## SELENOH Selenoprotein H in Sus scrofa

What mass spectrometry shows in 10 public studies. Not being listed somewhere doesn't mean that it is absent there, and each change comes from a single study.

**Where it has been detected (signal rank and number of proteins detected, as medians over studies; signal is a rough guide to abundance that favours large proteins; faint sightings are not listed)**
- pancreatic ductal organoids | #2600 of 8300 (1 study)
- duodenum | #1700 of 3500 (1 study)
- anterior pituitary cells | #2400 of 6400 (1 study)
- lung | #2000 of 4600 (1 study)
- pancreas | #3000 of 6900 (1 study)
- liver | #2800 of 5600 (1 study)
- lung | #3000 of 6100 (1 study)
- heart left ventricle | #2400 of 3500 (1 study)
- endometrium | #3300 of 5100 (1 study)
- pituitary gland | #4100 of 6400 (1 study)